## BAHD1 Bromo adjacent homology domain-containing 1 protein, Homo sapiens [Q8TBE0]

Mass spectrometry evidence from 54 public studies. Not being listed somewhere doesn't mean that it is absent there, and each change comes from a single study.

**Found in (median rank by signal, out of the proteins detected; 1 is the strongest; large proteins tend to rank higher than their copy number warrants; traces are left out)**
• HaCaT cells — #2800 of 6600 (1 study)
• HaCaT cells (Homo sapiens with Human alphaherpesvirus 1) — #2900 of 6600 (1 study)
• HFFF-TERT fibroblasts (Homo sapiens with Human betaherpesvirus 5) — #3700 of 7800 (1 study)
• RC-K8 cells — #3900 of 7800 (1 study)
• JJN-3 cells — #4000 of 8400 (1 study)
• Flp-In T-REx 293 cells — #4100 of 8300 (1 study)
• CD4+ T cells — #4000 of 7700 (1 study)
• OCI-Ly1 cells — #4200 of 7900 (1 study)
• NCI-H929 cells — #4600 of 8500 (1 study)
• iPSC-derived cardiomyocytes — #5500 of 11000 (1 study)
• cancer cell lines — #4500 of 7300 (1 study)
• U937 cells — #4600 of 7300 (1 study)
• MCF7 cells — #4900 of 8100 (2 studies, 4700 to 5100)
• Jurkat cells — #4900 of 7700 (1 study)
• 22Rv1 cells — #4900 of 7300 (1 study)
• HEK293 cells — #5400 of 8800 (2 studies, 4800 to 6100)
• Huh7 cells (Homo sapiens with Severe acute respiratory syndrome coronavirus 2) — #5100 of 7600 (1 study)
• HEK293T cells — #5200 of 7900 (2 studies, 3800 to 6600)
• 293T cells — #5100 of 7600 (1 study)
• 293T cells (Homo sapiens with Severe acute respiratory syndrome coronavirus 2) — #5200 of 7600 (1 study)
• LS180 cells — #6300 of 11000 (1 study)
• lymphoma cell lines — #5900 of 9100 (1 study)
• Mast97 cells — #6000 of 8700 (1 study)
• MAST109 cells — #6000 of 8700 (1 study)
• Huh7 cells — #6200 of 9200 (2 studies, 5100 to 7300)
• Merkel cell carcinoma xenograft tumor (Homo sapiens with Mus musculus) — #7400 of 11000 (1 study)
• SK-MEL-28 cells — #7500 of 11000 (1 study)

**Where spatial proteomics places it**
• nucleus — NCI-H1568 cells, NCI-H1975 cells, NCI-H727 cells, HEK293 cells
• nucleus, including speckles — HCC827 cells, MCF7 cells

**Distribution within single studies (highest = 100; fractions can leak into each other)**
• breast cancer cell lines 100, haematopoietic and lymphoid cancer cell lines 93, bone cancer cell lines 82, prostate cancer cell lines 76, down to pleura cancer cell lines 35

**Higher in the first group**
• human HEK293 wild-type cells; hypoxia (1% O2, 1 week) vs normoxia (21% O2): 1.7× (n=3)
• human HEK293T cells; MLN4924 (2 µM, 24 h) vs DMSO: 3× (n=3)
• human HEK293T cells; MG132 vs DMSO in complete medium: 2.6× (n=4)
• human HEK293T cells; MLN4924 vs DMSO in complete medium: 3.4× (n=4)
• human HEK293T cells; MG132 vs DMSO in cysteine-free medium: 3× (n=4)
• human HEK293T cells; MLN4924 vs DMSO in cysteine-free medium: 3.8× (n=4)
• human HT-1080 fibrosarcoma cells; elesclomol with CuCl2 vs vehicle (DMSO): 1.7× (n=3)
• human IMR90 lung fibroblasts; 8 uM Bortezomib (4 h) vs untreated, proliferative cells: 2.6× (n=4)
• human OPM2 multiple myeloma cells; 3 nM carfilzomib (16 h) vs DMSO: 1.5× (n=3)

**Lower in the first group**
• human A375 melanoma cells; gemcitabine (20 nM, 24 h) vs untreated: 1.5× (n=3)
• embryoid bodies differentiated from human H9 embryonic stem cells vs human H9 embryonic stem cells; embryoid body differentiation vs undifferentiated stem cells: 1.4× (n=3)
• human HEK293T cells; cysteine-free medium vs complete medium (24 h): 2× (n=4)
• human HEK293T cells; 10-fold excess cysteine vs complete medium (24 h): 1.7× (n=4)
• human HT29 colorectal cancer cells; PHD2 and GSTP1 double knockout vs control: quantified only in Control (n=3)
• H9 human embryonic stem cells differentiating into induced neurons by NGN2 induction; day 1 vs day 0 of neuronal differentiation: 1.7× (n=2)
• H9 human embryonic stem cells differentiating into induced neurons by NGN2 induction; day 2 vs day 0 of neuronal differentiation: 1.7× (n=2)
• H9 human embryonic stem cells differentiating into induced neurons by NGN2 induction; day 4 vs day 0 of neuronal differentiation: 1.7× (n=2)
• H9 human embryonic stem cells differentiating into induced neurons by NGN2 induction; day 6 vs day 0 of neuronal differentiation: 1.6× (n=2); this study has 3 more such comparisons
• human PANC-1 pancreatic carcinoma cells; vvDD-IL15 vaccinia virus infection vs mock: 1.3× (n=4)
• human PANC-1 pancreatic carcinoma cells; vvDD-IL2 vaccinia virus infection vs mock: 1.4× (n=4)
• human PaTu-8902 pancreatic cancer cells; 5 uM brequinar (7 days) vs DMSO: 1.4× (n=3)
• human PC3 cells; compound T (48 h) vs DMSO: 1.9× (n=3)
• human SW1222 colorectal cancer cells; hypoxia vs normoxia, both at pH 7.4: 2.2× (n=3)
• chromatin fraction of human U2OS cells; H2O2 (60 min) vs untreated: quantified only in untreated (n=4)

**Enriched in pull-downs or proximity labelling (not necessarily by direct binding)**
• anti-FLAG pull-downs from human HAP1 cells; HDAC1-FLAG pull-down vs control pull-down: quantified only in HDAC1-FLAG (n=3)
• streptavidin pull-downs of biotinylated proteins from human HEK293T cells expressing miniTurbo fusions; MAFG miniTurbo pull-down (DMSO) vs NLS-miniTurbo control: quantified only in MAFG DMSO (n=2)
• human NCI-H69 small cell lung cancer cells; EZH2 ProtA-TurboID vs IgG control, after DMSO: 5.2× (n=3)

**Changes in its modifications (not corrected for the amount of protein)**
• S101 phosphorylation (Q8TBE0): human RPE-1 retinal pigment epithelial cells; kinase-dead DYRK1A(K188R)-SFB vs wild-type DYRK1A-SFB overexpression: 1.5× lower (n=4)
• S121 phosphorylation (Q8TBE0): human BL-2 Burkitt lymphoma cells; 30 min anti-IgM stimulation vs unstimulated, both with DMSO solvent: 2.2× higher (n=2)
• S121 phosphorylation (Q8TBE0): human BT-474 cells; 10% serum (10 min) vs untreated: 3.1× higher (n=4)
• S121 phosphorylation (Q8TBE0): human cardiac myocytes (HCM) in culture; 10% serum (10 min) vs untreated: 6.4× higher (n=4)
• S121 phosphorylation (Q8TBE0): human DLD-1 cells; 10% serum (10 min) vs untreated: 8.6× higher (n=4)
• S121 phosphorylation (Q8TBE0): human HaCaT cells; 10% serum (10 min) vs untreated: 12× higher (n=4)
• S121 phosphorylation (Q8TBE0): human hepatocellular carcinoma cells, phosphopeptide-enriched; glucagon vs vehicle: 3.4× higher (n=4)
• S121 phosphorylation (Q8TBE0): human HepG2 cells; 10% serum (10 min) vs untreated: 3.8× higher (n=4)
• S121 phosphorylation (Q8TBE0): human MCF7 breast cancer cells; EGF 5 nM (10 min) vs unstimulated in parental cells: 13× higher (n=3)
• S121 phosphorylation (Q8TBE0): human MCF7 breast cancer cells; EGF 5 nM (10 min) vs unstimulated in LTED cells: 9.6× higher (n=3)
• S121 phosphorylation (Q8TBE0): human ML-1 cells; 10% serum (10 min) vs untreated: 2.8× higher (n=4)
• S180 phosphorylation (Q8TBE0): human A549 cells; HBSS starvation (1 h) vs fed DMEM: 2× higher (n=6)
• S180 phosphorylation (Q8TBE0): human A549 cells; rapamycin (1 h) vs untreated in DMEM: 2.5× higher (n=6)
• S184 phosphorylation (Q8TBE0): human 5637 bladder cancer cells; hypoxia and glucose deprivation vs normoxia and glucose-replete: 2× lower (n=3)
• S184 phosphorylation (Q8TBE0): human Jurkat T cells; activation for 6 h vs unstimulated: 1.6× higher (n=3)
• S184 phosphorylation (Q8TBE0): human OVCAR5 ovarian cancer cells; cisplatin for 24 h vs untreated, V5-CT45 cells: quantified only in CT45 cisplatin 24h (n=4)
• S184 phosphorylation (Q8TBE0): human PANC-1 pancreatic carcinoma cells; vvDD-IL2 vaccinia virus infection vs mock: 1.5× lower (n=4)
• S184 phosphorylation (Q8TBE0): human pancreatic ductal adenocarcinoma cells; copanlisib plus subasumstat (24 h) vs vehicle control (24 h): 1.7× lower (n=3)
• S184 phosphorylation (Q8TBE0): human RPE1 epithelial cells; DYRK1B-SFB overexpression (doxycycline, 36 h) vs DYRK1B control line: 1.3× lower (n=2)
• S44 phosphorylation (Q8TBE0): human DLD-1 cells; 10% serum (10 min) vs untreated: 2.3× higher (n=4)
• S8 phosphorylation (Q8TBE0): human BT-474 cells; 10% serum (10 min) vs untreated: 3.2× higher (n=4)
• S8 phosphorylation (Q8TBE0): human cardiac myocytes (HCM) in culture; 10% serum (10 min) vs untreated: 3.5× higher (n=4)
• S8 phosphorylation (Q8TBE0): human DLD-1 cells; 10% serum (10 min) vs untreated: 5× higher (n=4)
• S8 phosphorylation (Q8TBE0): human HaCaT cells; 10% serum (10 min) vs untreated: 4.6× higher (n=4)
• S8 phosphorylation (Q8TBE0): human MIA PaCa-2 cells; 10% serum (10 min) vs untreated: 2.6× higher (n=4)
• T588 phosphorylation (Q8TBE0): human ML-1 cells; 10% serum (10 min) vs untreated: 2.9× lower (n=4)